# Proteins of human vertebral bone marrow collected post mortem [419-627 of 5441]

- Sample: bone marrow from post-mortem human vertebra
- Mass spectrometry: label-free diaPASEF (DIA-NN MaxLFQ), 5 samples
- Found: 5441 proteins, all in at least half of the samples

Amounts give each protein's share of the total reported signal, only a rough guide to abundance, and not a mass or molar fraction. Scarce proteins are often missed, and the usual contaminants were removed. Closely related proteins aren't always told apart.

rank	gene_name	description	abundance (ppm)
419	PSAP	Prosaposin	310
420	GLUD1	Glutamate dehydrogenase 1, mitochondrial	310
421	HAGH	Hydroxyacylglutathione hydrolase, mitochondrial	310
422	PLD3	5'-3' exonuclease PLD3	310
423	SDF2L1	Stromal cell-derived factor 2-like protein 1	310
424	UGGT1	UDP-glucose:glycoprotein glucosyltransferase 1	310
425	SNRPD1	Small nuclear ribonucleoprotein Sm D1	310
426	RPL18	Large ribosomal subunit protein eL18	310
427	KPNB1	Importin subunit beta-1	310
428	RPS2	Small ribosomal subunit protein uS5	310
429	FBL	rRNA 2'-O-methyltransferase fibrillarin	310
430	RPL29	Large ribosomal subunit protein eL29	310
431	C1QB	Complement C1q subcomponent subunit B	310
432	COL6A3	Collagen alpha-3(VI) chain	310
433	LRPPRC	Leucine-rich PPR motif-containing protein, mitochondrial	310
434	ORM2	Alpha-1-acid glycoprotein 2	310
435	ESRRB	Steroid hormone receptor ERR2	310
436	ACSL6	Long-chain-fatty-acid--CoA ligase 6	310
437	PAFAH1B3	Platelet-activating factor acetylhydrolase IB subunit alpha1	300
438	STAT1	Signal transducer and activator of transcription 1-alpha/beta	300
439	ACADVL	Very long-chain specific acyl-CoA dehydrogenase, mitochondrial	300
440	GLO1	Lactoylglutathione lyase	300
441	MAP4K4	Mitogen-activated protein kinase kinase kinase kinase 4	300
442	USP14	Ubiquitin carboxyl-terminal hydrolase 14	300
443	GCLM	Glutamate--cysteine ligase regulatory subunit	300
444	RAB10	Ras-related protein Rab-10	300
445	ACP1	Low molecular weight phosphotyrosine protein phosphatase	300
446	ALDOA	Fructose-bisphosphate aldolase A	300
447	VCL	Vinculin	300
448	RPL26/RPL26L1	Large ribosomal subunit protein uL24	300
449	CCT3	T-complex protein 1 subunit gamma	290
450	SYNE1	Nesprin-1	290
451	FBN1	Fibrillin-1	290
452	TPI1	Triosephosphate isomerase	290
453	TREML1	Trem-like transcript 1 protein	290
454	GNA14/GNA11/GNAQ	Guanine nucleotide-binding protein subunit alpha-14	290
455	AP2M1	AP-2 complex subunit mu	290
456	VDAC2	Non-selective voltage-gated ion channel VDAC2	290
457	ELAVL1	ELAV-like protein 1	290
458	PSMA3	Proteasome subunit alpha type-3	290
459	ARHGEF2	Rho guanine nucleotide exchange factor 2	290
460	GGH	Gamma-glutamyl hydrolase	290
461	AKR1B1	Aldo-keto reductase family 1 member B1	290
462	ARPC5	Actin-related protein 2/3 complex subunit 5	290
463	PNPO	Pyridoxine-5'-phosphate oxidase	290
464	YWHAE	14-3-3 protein epsilon	290
465	VRK1	Serine/threonine-protein kinase VRK1	290
466	GRN	Progranulin	290
467	PRKACA/PRKACB	cAMP-dependent protein kinase catalytic subunit alpha	290
468	PAFAH1B2	Platelet-activating factor acetylhydrolase IB subunit alpha2	290
469	NASP	Nuclear autoantigenic sperm protein	290
470	ACSL3	Fatty acid CoA ligase Acsl3	290
471	CTSS	Cathepsin S	290
472	SELENBP1	Methanethiol oxidase	280
473	EMD	Emerin	280
474	ATP6AP1	V-type proton ATPase subunit S1	280
475	PGK1	Phosphoglycerate kinase 1	280
476	CD36	Platelet glycoprotein 4	280
477	LAP3	Cytosol aminopeptidase	280
478	NME1	Nucleoside diphosphate kinase A	280
479	SETX	Probable helicase senataxin	280
480	EPRS1	Bifunctional glutamate/proline--tRNA ligase	280
481	BST1	ADP-ribosyl cyclase/cyclic ADP-ribose hydrolase 2	280
482	NME2P1/NME2	Putative nucleoside diphosphate kinase	280
483	ADK	Adenosine kinase	280
484	CHI3L1	Chitinase-3-like protein 1	280
485	UBR4	E3 ubiquitin-protein ligase UBR4	280
486	HNRNPH3	Heterogeneous nuclear ribonucleoprotein H3	280
487	TPP2	Tripeptidyl-peptidase 2	280
488	NECAB1	N-terminal EF-hand calcium-binding protein 1	280
489	RAB14	Ras-related protein Rab-14	280
490	SEC11A	Signal peptidase complex catalytic subunit SEC11A	280
491	HADH	Hydroxyacyl-coenzyme A dehydrogenase, mitochondrial	280
492	ABHD14B	Putative protein-lysine deacylase ABHD14B	280
493	EIF3E	Eukaryotic translation initiation factor 3 subunit E	280
494	CAP1	Adenylyl cyclase-associated protein 1	280
495	HADHA	Trifunctional enzyme subunit alpha, mitochondrial	280
496	EHD1	EH domain-containing protein 1	280
497	OAT	Ornithine aminotransferase, mitochondrial	280
498	YWHAG	14-3-3 protein gamma	280
499	SNRPD3	Small nuclear ribonucleoprotein Sm D3	280
500	TOLLIP	Toll-interacting protein	280
501	CASP8	Caspase-8	280
502	DCN	Decorin	270
503	ABLIM1	Actin-binding LIM protein 1	270
504	EXOC5	Exocyst complex component 5	270
505	CORO1B	Coronin-1B	270
506	TAGLN2	Transgelin-2	270
507	BPGM	Bisphosphoglycerate mutase	270
508	CEP135	Centrosomal protein of 135 kDa	270
509	COPB2	Coatomer subunit beta'	270
510	RPE	Ribulose-phosphate 3-epimerase	270
511	CCT5	T-complex protein 1 subunit epsilon	270
512	CYB5R1	NADH-cytochrome b5 reductase 1	260
513	CHAD	Chondroadherin	260
514	C4A/C4B	Complement C4-A	260
515	ERP44	Endoplasmic reticulum resident protein 44	260
516	LCMT1	Leucine carboxyl methyltransferase 1	260
517	CHIT1	Chitotriosidase-1	260
518	APEH	Acylamino-acid-releasing enzyme	260
519	RPS14	Small ribosomal subunit protein uS11	260
520	VTN	Vitronectin	260
521	HBG1/HBG2	Hemoglobin subunit gamma-1	260
522	DKC1	H/ACA ribonucleoprotein complex subunit DKC1	260
523	PSMD2	26S proteasome non-ATPase regulatory subunit 2	260
524	CAPZB	F-actin-capping protein subunit beta	260
525	ILK	Scaffold protein ILK	260
526	IMPDH2	Inosine-5'-monophosphate dehydrogenase 2	260
527	LUC7L2	Putative RNA-binding protein Luc7-like 2	260
528	SND1	Staphylococcal nuclease domain-containing protein 1	260
529	RAB28	Ras-related protein Rab-28	260
530	DDX1	ATP-dependent RNA helicase DDX1	260
531	RPLP0	Large ribosomal subunit protein uL10	260
532	DHRS7	Dehydrogenase/reductase SDR family member 7	260
533	DTYMK	Thymidylate kinase	260
534	MYH11	Myosin-11	250
535	EPB42	Protein 4.2	250
536	PSMB6	Proteasome subunit beta type-6	250
537	BRIX1	Ribosome biogenesis protein BRX1 homolog	250
538	CBR3	Carbonyl reductase [NADPH] 3	250
539	IFI16	Gamma-interferon-inducible protein 16	250
540	SAMM50	Sorting and assembly machinery component 50 homolog	250
541	DUSP23	Dual specificity protein phosphatase 23	250
542	RHOC/RHOA	Rho-related GTP-binding protein RhoC	250
543	SPTBN1	Spectrin beta chain, non-erythrocytic 1	250
544	PSMD11	26S proteasome non-ATPase regulatory subunit 11	250
545	ARHGAP1	Rho GTPase-activating protein 1	250
546	PRDX4	Peroxiredoxin-4	250
547	HNRNPA3	Heterogeneous nuclear ribonucleoprotein A3	250
548	TGFBI	Transforming growth factor-beta-induced protein ig-h3	250
549	ASH2L	Set1/Ash2 histone methyltransferase complex subunit ASH2	250
550	EIF3D	Eukaryotic translation initiation factor 3 subunit D	250
551	MSH3	DNA mismatch repair protein Msh3	250
552	RBBP4/RBBP7	Histone-binding protein RBBP4	250
553	AP2A1	AP-2 complex subunit alpha-1	250
554	COASY	Bifunctional coenzyme A synthase	250
555	HNRNPL	Heterogeneous nuclear ribonucleoprotein L	250
556	MATR3	Matrin-3	250
557	UTRN	Utrophin	250
558	PCBD1	Pterin-4-alpha-carbinolamine dehydratase	250
559	APRT	Adenine phosphoribosyltransferase	250
560	RBP4	Retinol-binding protein 4	250
561	RCC1	Regulator of chromosome condensation	250
562	TJP1	Tight junction protein 1	250
563	RPL14	Large ribosomal subunit protein eL14	250
564	RPL32	Large ribosomal subunit protein eL32	250
565	HNRNPM	Heterogeneous nuclear ribonucleoprotein M	250
566	SSBP1	Single-stranded DNA-binding protein, mitochondrial	240
567	PTGES3	Prostaglandin E synthase 3	240
568	RPS3	Small ribosomal subunit protein uS3	240
569	EIF3A	Eukaryotic translation initiation factor 3 subunit A	240
570	RPS8	Small ribosomal subunit protein eS8	240
571	SERPINH1	Serpin H1	240
572	DNM3	Dynamin-3	240
573	MMP8	Neutrophil collagenase	240
574	ACAT1	Acetyl-CoA acetyltransferase, mitochondrial	240
575	IGKC	Immunoglobulin kappa constant	240
576	FABP5	Fatty acid-binding protein 5	240
577	RPS17	Small ribosomal subunit protein eS17	240
578	ALOX15	Polyunsaturated fatty acid lipoxygenase ALOX15	240
579	KIF16B	Kinesin-like protein KIF16B	240
580	MRPS14	Small ribosomal subunit protein uS14m	240
581	TMEM205	Transmembrane protein 205	240
582	PSMB2	Proteasome subunit beta type-2	240
583	TNS1	Tensin-1	240
584	KIF20B	Kinesin-like protein KIF20B	240
585	STAT5A/STAT5B	Signal transducer and activator of transcription 5A	240
586	VDAC1	Non-selective voltage-gated ion channel VDAC1	240
587	EIF2S1	Eukaryotic translation initiation factor 2 subunit 1	240
588	TMX4	Thioredoxin-related transmembrane protein 4	240
589	HNMT	Histamine N-methyltransferase	240
590	TOP2A	DNA topoisomerase 2-alpha	230
591	MIF	Macrophage migration inhibitory factor	230
592	CD177	CD177 antigen	230
593	SCP2	Sterol carrier protein 2	230
594	ALOX5AP	Arachidonate 5-lipoxygenase-activating protein	230
595	SLIRP	SRA stem-loop-interacting RNA-binding protein, mitochondrial	230
596	RPS4X	Small ribosomal subunit protein eS4, X isoform	230
597	PA2G4	Proliferation-associated protein 2G4	230
598	PSMB9	Proteasome subunit beta type-9	230
599	TNNC2	Troponin C, skeletal muscle	230
600	NDUFS2	NADH dehydrogenase [ubiquinone] iron-sulfur protein 2, mitochondrial	230
601	EIF3H	Eukaryotic translation initiation factor 3 subunit H	230
602	DPP7	Dipeptidyl peptidase 2	230
603	PDIA4	Protein disulfide-isomerase A4	230
604	CLTCL1/CLTC	Clathrin heavy chain 2	230
605	CA3	Carbonic anhydrase 3	230
606	TXNL1	Thioredoxin-like protein 1	230
607	AK1	Adenylate kinase isoenzyme 1	230
608	DYNC1H1	Cytoplasmic dynein 1 heavy chain 1	230
609	SH3BGRL3	SH3 domain-binding glutamic acid-rich-like protein 3	230
610	HYOU1	Hypoxia up-regulated protein 1	230
611	GSTK1	Glutathione S-transferase kappa 1	230
612	CTCF	Transcriptional repressor CTCF	230
613	BLVRA	Biliverdin reductase A	230
614	RSU1	Ras suppressor protein 1	230
615	DCPS	m7GpppX diphosphatase	230
616	ENPEP	Glutamyl aminopeptidase	230
617	RPL38	Large ribosomal subunit protein eL38	230
618	CPOX	Oxygen-dependent coproporphyrinogen-III oxidase, mitochondrial	230
619	SSR4	Translocon-associated protein subunit delta	230
620	PCYOX1	Prenylcysteine oxidase 1	230
621	GSR	Glutathione reductase, mitochondrial	230
622	TCEAL9	Transcription elongation factor A protein-like 9	230
623	ITGA2B	Integrin alpha-IIb	230
624	SACM1L	Phosphatidylinositol-3-phosphatase SAC1	230
625	OBSCN	Obscurin	230
626	RAP2B	Ras-related protein Rap-2b	220
627	TSN	Translin	220